# ATP6V1D – V-type proton ATPase subunit D, Homo sapiens [Q9Y5K8] (entries 1 to 266 of 798)

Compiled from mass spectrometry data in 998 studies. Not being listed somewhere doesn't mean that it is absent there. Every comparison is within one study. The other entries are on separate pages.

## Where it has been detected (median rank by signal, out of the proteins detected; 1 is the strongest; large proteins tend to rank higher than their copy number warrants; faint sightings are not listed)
* MelJuSo cells | rank 110 of 6700 (1 study)
* perirhinal cortex | rank 170 of 4900 (1 study)
* entorhinal cortex | rank 200 of 4800 (1 study)
* CA1 region of hippocampus | rank 220 of 5300 (1 study)
* cerebral cortex | rank 340 of 5500 (5 studies, 240 to 900)
* middle temporal gyrus | rank 300 of 3200 (1 study)
* Purkinje cells | rank 330 of 3400 (1 study)
* premotor cortex | rank 360 of 3700 (1 study)
* sensorimotor cortex | rank 330 of 3200 (1 study)
* temporal cortex | rank 430 of 4800 (2 studies, 410 to 440)
* brain parenchyma | rank 180 of 570 (1 study)
* dorsolateral prefrontal cortex | rank 420 of 2800 (1 study)
* microglia | rank 700 of 7200 (1 study)
* temporal lobe | rank 500 of 3800 (1 study)
* substantia nigra | rank 470 of 3200 (4 studies, 380 to 610)
* frontal cortex | rank 510 of 3500 (6 studies, 180 to 850)
* cerebellum | rank 570 of 3700 (5 studies, 440 to 940)
* kidney tubulointerstitium | rank 810 of 6800 (1 study)
* iPSC-derived dopaminergic neurons | rank 920 of 8800 (1 study)
* hippocampus | rank 640 of 4100 (4 studies, 210 to 740)
* occipital cortex | rank 620 of 3800 (1 study)
* amygdala | rank 420 of 1700 (1 study)
* brain | rank 710 of 4700 (5 studies, 570 to 900)
* dentate gyrus | rank 720 of 4900 (1 study)
* cerebellar cortex | rank 400 of 1500 (1 study)
* pheochromocytoma cells | rank 640 of 3600 (1 study)
* brainstem | rank 690 of 4000 (1 study)
* iPSC-derived microglia | rank 800 of 4800 (4 studies, 510 to 1100)
* prefrontal cortex | rank 470 of 1600 (3 studies, 300 to 800)
* stratum corneum | rank 690 of 3500 (1 study)
* mature monocyte-derived dendritic cells (Homo sapiens with human herpesvirus 2) | rank 730 of 3800 (1 study)
* monocyte-derived macrophages | rank 740 of 3900 (10 studies, middle half 630 to 940)
* valve interstitial cells | rank 1000 of 7600 (1 study)
* germinal vesicle oocytes | rank 930 of 6000 (1 study)
* parietal cortex | rank 730 of 3700 (1 study)
* kidney cortex | rank 860 of 4600 (2 studies, 710 to 1000)
* macrophages | rank 790 of 3600 (2 studies, 650 to 930)
* 3D bone model | rank 770 of 3300 (1 study)
* 2-cell embryo | rank 1100 of 6100 (1 study)
* olfactory bulb | rank 750 of 3000 (2 studies, 730 to 760)
* VL-17A cells | rank 1100 of 6100 (1 study)
* MDA-MB-436 cells | rank 550 of 1600 (1 study)
* pancreatic β-like cell spheroids | rank 660 of 2400 (1 study)
* glioblastoma tumor | rank 780 of 3100 (1 study)
* kidney | rank 770 of 3000 (9 studies, middle half 640 to 920)
* intervertebral disc (Homo sapiens with Mycobacterium tuberculosis) | rank 540 of 1400 (1 study)
* COR-L24 cells | rank 1300 of 8500 (1 study)
* retina | rank 940 of 4100 (2 studies, 850 to 1000)
* melanoma tumor | rank 780 of 2700 (1 study)
* medulla oblongata | rank 810 of 2900 (1 study)
* adrenal gland | rank 1200 of 6300 (3 studies, 870 to 2100)
* iPSC-derived midbrain dopaminergic neurons | rank 1300 of 6800 (2 studies, 1000 to 1500)
* mature monocyte-derived dendritic cells | rank 940 of 3800 (1 study)
* WM239A cells | rank 1300 of 7200 (1 study)
* white matter | rank 680 of 2000 (6 studies, 480 to 1500)
* limbal epithelial stem cells | rank 980 of 4100 (1 study)
* motor cortex | rank 850 of 3000 (1 study)
* Merkel cell carcinoma xenograft tumor (Homo sapiens with Mus musculus) | rank 1600 of 11000 (1 study)
* monocyte-derived mature dendritic cells | rank 970 of 3900 (1 study)
* blood | rank 920 of 3400 (1 study)
* differentiated neural progenitor cells | rank 1200 of 5900 (1 study)
* induced neurons | rank 1300 of 6700 (4 studies, 1200 to 2500)
* iPSC-derived macrophages | rank 1100 of 4500 (4 studies, 560 to 2300)
* monocyte-derived mature dendritic cells (Homo sapiens with Human alphaherpesvirus 2) | rank 980 of 3900 (1 study)
* small intestine epithelium | rank 470 of 890 (1 study)
* retinal pigment epithelium | rank 1300 of 7100 (1 study)
* iPSC-derived cardioids | rank 1100 of 4600 (1 study)
* spinal cord | rank 480 of 820 (1 study)
* telencephalic organoids | rank 1300 of 5900 (1 study)
* IMR-90 cells | rank 1400 of 7500 (1 study)
* TT cells | rank 1500 of 8100 (1 study)
* fibroblasts (Homo sapiens with Human betaherpesvirus 5) | rank 1400 of 6900 (1 study)
* melanoma | rank 1500 of 7300 (3 studies, 1400 to 1800)
* skin organoid epidermis | rank 1400 of 7100 (1 study)
* skeletal muscle myotubes | rank 1000 of 3600 (1 study)
* SK-N-BE(2)-C cells | rank 1200 of 4700 (1 study)
* tubulointerstitium | rank 630 of 1300 (1 study)
* skull bone marrow | rank 1200 of 4300 (1 study)
* leukemic stem/progenitor cells | rank 1600 of 7800 (1 study)
* subplate | rank 510 of 830 (1 study)
* tear fluid | rank 1000 of 3100 (3 studies, 930 to 1000)
* intervertebral disc | rank 670 of 1400 (1 study)
* paraganglioma | rank 1100 of 3500 (1 study)
* MD55A3 cells | rank 1600 of 7700 (1 study)
* hTERT RPE-1 cells | rank 1500 of 7100 (3 studies, 1300 to 2800)
* pancreatic islets | rank 1200 of 4700 (3 studies, 970 to 1800)
* THP-1 macrophages | rank 1300 of 4800 (8 studies, middle half 1100 to 1400)
* hepatic stellate cells | rank 1500 of 6400 (1 study)
* stem cell-derived cerebral organoids | rank 1400 of 5600 (1 study)
* red blood cells | rank 550 of 840 (1 study)
* pelvis | rank 1400 of 5400 (1 study)
* bronchial epithelial cells (Homo sapiens with Severe acute respiratory syndrome-related coronavirus) | rank 1400 of 5400 (1 study)
* medulloblastoma tumor | rank 1800 of 8300 (1 study)
* pleura | rank 1400 of 5500 (1 study)
* sonicate fluid | rank 1000 of 2700 (1 study)
* pelvis bone marrow | rank 1400 of 5500 (1 study)
* glioblastoma cells | rank 1600 of 6400 (5 studies, 1200 to 2500)
* cortical organoids | rank 1400 of 4900 (4 studies, 530 to 1500)
* SK-MEL-147 cells | rank 1800 of 8000 (1 study)
* iPSC-derived astrocytes (Homo sapiens with JC polyomavirus) | rank 1700 of 7600 (1 study)
* Ishikawa cells | rank 1400 of 5400 (2 studies, 1100 to 1800)
* proximal tubular epithelial cells | rank 1600 of 6400 (1 study)
* tumor-associated macrophages | rank 1400 of 4700 (2 studies, 610 to 2100)
* KM12L4a cells | rank 1500 of 5600 (1 study)
* bronchial epithelial cells | rank 1500 of 5500 (1 study)
* bronchial epithelial cells (Homo sapiens with Severe acute respiratory syndrome coronavirus 2) | rank 1500 of 5400 (1 study)
* KCNR cells | rank 1900 of 8700 (1 study)
* fibroblasts (Homo sapiens with human cytomegalovirus) | rank 1600 of 6600 (1 study)
* blood neutrophils | rank 1300 of 4000 (7 studies, 970 to 1900)
* circulating osteoprogenitor cells | rank 1100 of 2900 (1 study)
* organotypic epidermis | rank 1700 of 6700 (1 study)
* monocyte-derived mature dendritic cells (Homo sapiens with Human alphaherpesvirus 1) | rank 1300 of 3900 (1 study)
* SK-MEL-28 cells | rank 1700 of 7000 (2 studies, 1600 to 1800)
* epidermis of skin equivalent | rank 1200 of 3700 (1 study)
* tonsil | rank 1500 of 5000 (1 study)
* cortical neurons | rank 960 of 2200 (1 study)
* monocytes (Homo sapiens with Zika virus) | rank 1100 of 2800 (1 study)
* meninges | rank 1100 of 2800 (2 studies, 540 to 1600)
* midbrain organoids | rank 1600 of 6300 (1 study)
* iPSC-derived neurons | rank 1700 of 6800 (6 studies, 1200 to 4000)
* vertebra | rank 1600 of 5700 (1 study)
* iPSC-derived midbrain progenitor cells | rank 1700 of 6700 (1 study)
* mature monocyte-derived dendritic cells (Homo sapiens with human herpesvirus 1) | rank 1300 of 3800 (1 study)
* MAST109 cells | rank 2000 of 8700 (1 study)
* osteoblasts | rank 1800 of 7100 (1 study)
* HFF-1 cells (Homo sapiens with Monkeypox virus) | rank 1200 of 3000 (1 study)
* 92-1 cells | rank 1200 of 2900 (1 study)
* cerebral organoids | rank 1700 of 6500 (6 studies, 810 to 2700)
* monocytes | rank 1200 of 2900 (4 studies, 1000 to 1400)
* BLM cells | rank 1900 of 7700 (1 study)
* skull | rank 1400 of 4200 (2 studies, 1200 to 1600)
* renal proximal tubular epithelial cells | rank 1900 of 7500 (1 study)
* renal proximal tubular epithelial cells (Homo sapiens with BK polyomavirus) | rank 1900 of 7500 (1 study)
* cancer-associated fibroblasts | rank 1800 of 6700 (2 studies, 1500 to 2100)
* iPSC-derived cortical neurons | rank 1700 of 5500 (2 studies, 480 to 2800)
* vertebra bone marrow | rank 1700 of 5400 (1 study)
* high-grade glioma | rank 1300 of 3500 (2 studies, 1300 to 1400)
* lentoid bodies | rank 2100 of 8700 (1 study)
* luminal progenitor cells | rank 1700 of 5800 (1 study)
* intermediate monocytes | rank 1500 of 4100 (1 study)
* ReN-derived astrocytes | rank 1100 of 2300 (1 study)
* NCI-H1975 cells | rank 2000 of 7900 (1 study)
* AGS cells | rank 1700 of 5300 (3 studies, 1400 to 2800)
* cervical squamous cell carcinoma cells | rank 1800 of 6300 (1 study)
* prostate cancer cells | rank 1800 of 5800 (2 studies, 1100 to 2500)
* low-grade serous ovarian carcinoma cell lines | rank 1700 of 5500 (1 study)
* astrocytes | rank 1600 of 4800 (2 studies, 1500 to 1800)
* NBL-S cells | rank 1500 of 3900 (1 study)
* SQ20B cells | rank 1400 of 3200 (1 study)
* esophagus | rank 1600 of 4600 (4 studies, 1100 to 2600)
* BE(2)-C cells | rank 1800 of 5400 (2 studies, 1500 to 2000)
* HFFF-TERT fibroblasts (Homo sapiens with Human betaherpesvirus 5) | rank 2000 of 7000 (2 studies, 1700 to 2300)
* kidney tubular epithelial cells | rank 2300 of 9200 (1 study)
* PEO1 cells | rank 1900 of 6300 (1 study)
* CHME3 cells | rank 1500 of 3800 (1 study)
* glioma stem cells | rank 2000 of 7000 (3 studies, 1600 to 3000)
* oocytes | rank 1100 of 1900 (1 study)
* IMR-32 cells | rank 1400 of 3200 (1 study)
* ABC-1 cells | rank 1400 of 3300 (1 study)
* pancreatic neuroendocrine neoplasm | rank 2000 of 7000 (1 study)
* T47D cells | rank 1700 of 4800 (7 studies, 1200 to 2500)
* LNCaP AI cells | rank 2000 of 6700 (1 study)
* dermal fibroblasts | rank 1800 of 5300 (10 studies, middle half 1600 to 2000)
* ChiPS4 cells | rank 1500 of 3900 (1 study)
* astrocytes (Homo sapiens with Severe acute respiratory syndrome coronavirus 2) | rank 1800 of 5600 (1 study)
* neural stem cells | rank 2300 of 8400 (2 studies, 1200 to 3300)
* SK-N-BE(2) cells | rank 2000 of 6600 (2 studies, 850 to 3200)
* HFF-1 cells (Homo sapiens with Human betaherpesvirus 5) | rank 1800 of 5100 (1 study)
* Mast97 cells | rank 2300 of 8700 (1 study)
* ARPE-19 cells | rank 2000 of 6600 (2 studies, 1600 to 2500)
* hepatocyte-like cells | rank 1400 of 3300 (1 study)
* Jurkat cells | rank 2000 of 6500 (15 studies, middle half 1800 to 2900)
* 451Lu cells | rank 1600 of 4000 (1 study)
* iPSC-derived neuronal cells | rank 2200 of 7600 (1 study)
* MRC-5 cells | rank 1700 of 4700 (2 studies, 1300 to 2200)
* U251 cells | rank 2100 of 6600 (2 studies, 2000 to 2200)
* exocrine pancreas | rank 2100 of 6700 (1 study)
* dental pulp stem cells | rank 1700 of 4400 (1 study)
* carotid atherosclerotic plaque | rank 1700 of 4400 (1 study)
* mobilized peripheral blood CD34+ cells | rank 2300 of 8300 (1 study)
* astrocytes (Homo sapiens with Human immunodeficiency virus 1 with Severe acute respiratory syndrome coronavirus 2) | rank 1900 of 5600 (1 study)
* cardiac fibroblasts | rank 1500 of 3200 (2 studies, 1400 to 1500)
* NB1 cells | rank 2400 of 8300 (2 studies, 1700 to 3100)
* neurons | rank 2000 of 5800 (1 study)
* glioblastoma stem cells | rank 1500 of 3400 (1 study)
* HFF-1 cells | rank 1800 of 4700 (4 studies, 1100 to 3600)
* SH-SY5Y cells | rank 2200 of 7300 (14 studies, middle half 1800 to 2500)
* induced pluripotent stem cells | rank 2300 of 7700 (15 studies, middle half 1900 to 2700)
* trigeminal ganglion | rank 1200 of 2300 (1 study)
* 22Rv1 cells | rank 2000 of 6000 (5 studies, 1800 to 2600)
* pluripotent stem cell-derived neurons | rank 1700 of 4100 (1 study)
* breast tumor | rank 1600 of 3700 (4 studies, 990 to 2100)
* HaCaT cells (Homo sapiens with Human alphaherpesvirus 1) | rank 2000 of 5800 (1 study)
* mesenchymal stem cells | rank 1800 of 4800 (4 studies, 1000 to 2500)
* kidney endothelial cells | rank 2400 of 8500 (1 study)
* Tig120 fibroblasts | rank 1600 of 3500 (1 study)
* iris | rank 1400 of 2800 (1 study)
* LS1034 cells | rank 2400 of 7900 (1 study)
* blastocyst | rank 2000 of 5800 (1 study)
* hepatic progenitor cells | rank 1600 of 3400 (1 study)
* skin | rank 1700 of 4100 (6 studies, 1200 to 3300)
* blood outgrowth endothelial cells | rank 2500 of 8300 (1 study)
* MDA-MB-415 cells | rank 1700 of 4000 (1 study)
* fibroblasts (Homo sapiens with Murine respirovirus) | rank 2300 of 7300 (1 study)
* double-positive cells | rank 2000 of 5800 (1 study)
* stem cell-derived islets | rank 1900 of 4700 (1 study)
* LS174T cells | rank 2100 of 6000 (1 study)
* lung alveoli | rank 1100 of 1700 (1 study)
* MRC-5 cells (Homo sapiens with Simian adenovirus Y25 with Severe acute respiratory syndrome coronavirus 2) | rank 2100 of 5900 (1 study)
* SK-MEL-239 cells | rank 1900 of 4700 (1 study)
* gingival fibroblasts (Homo sapiens with Human alphaherpesvirus 1) | rank 2000 of 5200 (1 study)
* LNCaP cells | rank 2200 of 6300 (5 studies, 1600 to 3300)
* urothelial cells | rank 2400 of 7500 (1 study)
* fibroblasts | rank 2300 of 6800 (5 studies, 1600 to 2600)
* epidermal keratinocytes | rank 1600 of 3400 (2 studies, 1100 to 2100)
* U-87 MG cells | rank 2000 of 5200 (4 studies, 660 to 2800)
* A549-hACE2 cells | rank 2300 of 6700 (1 study)
* placenta barrier model | rank 2300 of 7000 (1 study)
* THP-1 cells (Homo sapiens with Semliki Forest virus) | rank 2000 of 4900 (1 study)
* HPAC cells | rank 2200 of 6100 (1 study)
* 1321N1 cells | rank 2900 of 11000 (1 study)
* A549-hACE2 cells (Homo sapiens with Severe acute respiratory syndrome coronavirus 2) | rank 2300 of 6700 (1 study)
* OPM-2 cells | rank 2500 of 8100 (1 study)
* urothelial cells (Homo sapiens with BK polyomavirus) | rank 2400 of 7500 (1 study)
* semen | rank 1200 of 1800 (1 study)
* lung | rank 2100 of 5800 (5 studies, 1700 to 2800)
* SK-MEL-2 cells | rank 2300 of 6600 (1 study)
* CD4+ CAR-T cells | rank 2000 of 5100 (1 study)
* thrombus | rank 1400 of 2300 (1 study)
* HMC3 cells | rank 2500 of 8200 (1 study)
* lung endothelial cells | rank 2600 of 8500 (1 study)
* HK-2 cells (Homo sapiens with Severe acute respiratory syndrome coronavirus 2) | rank 1900 of 4300 (1 study)
* olfactory neuroepithelial cells | rank 1500 of 2900 (1 study)
* NLF cells | rank 1700 of 3600 (1 study)
* CD34+ hematopoietic stem/progenitor cells | rank 2400 of 7000 (1 study)
* trophectoderm-like cells | rank 2700 of 8600 (1 study)
* RD cells (Homo sapiens with Enterovirus A71) | rank 1500 of 2600 (1 study)
* TIG-3 cells | rank 2300 of 6700 (1 study)
* skin fibroblasts | rank 1800 of 4100 (9 studies, middle half 1700 to 2400)
* pancreatic stroma | rank 1300 of 2000 (1 study)
* LPS141 cells | rank 2400 of 6600 (1 study)
* myoblasts | rank 1700 of 3400 (1 study)
* Huh7 cells (Homo sapiens with MERS coronavirus) | rank 2400 of 6900 (1 study)
* embryonic stem cells | rank 2500 of 7200 (5 studies, 1400 to 4700)
* monocyte-derived dendritic cells | rank 1300 of 2100 (1 study)
* HFFF2 cells (Homo sapiens with Human betaherpesvirus 5) | rank 2400 of 6800 (1 study)
* OV231 cells | rank 2500 of 7200 (1 study)
* bone marrow reticulocytes | rank 1200 of 1700 (1 study)
* BEAS-2B cells | rank 1500 of 2500 (1 study)
* THP-1 cells | rank 2000 of 4800 (16 studies, middle half 1500 to 2600)
* umbilical vein endothelial cells | rank 2200 of 5900 (3 studies, 2000 to 3200)
* articular chondrocytes | rank 2500 of 7200 (1 study)
* cardiac endothelial cells | rank 2700 of 8400 (1 study)
* bone marrow mesenchymal stem cells | rank 2200 of 5500 (2 studies, 1700 to 2700)
* WM-266-4 cells | rank 1500 of 2500 (1 study)
* peripheral blood mononuclear cells | rank 2300 of 6300 (3 studies, 1700 to 3200)
* iPSC-derived astrocytes | rank 2400 of 6800 (4 studies, 1700 to 2700)
* trophoblast stem cells | rank 2100 of 5200 (2 studies, 1600 to 2700)
* Hs 578T cells | rank 2200 of 5600 (2 studies, 1600 to 2800)
* cancer cell lines | rank 2500 of 6900 (2 studies, 2100 to 2800)
* blood platelets | rank 1800 of 3700 (2 studies, 1300 to 2300)
* U1 cells (Homo sapiens with Human immunodeficiency virus 1) | rank 2400 of 6400 (1 study)
* trophectoderm stem cells | rank 1600 of 3000 (1 study)
* KM12SM cells | rank 2400 of 6700 (1 study)
* synovial membrane | rank 2500 of 7000 (1 study)
* colorectal tumor | rank 3000 of 10000 (1 study)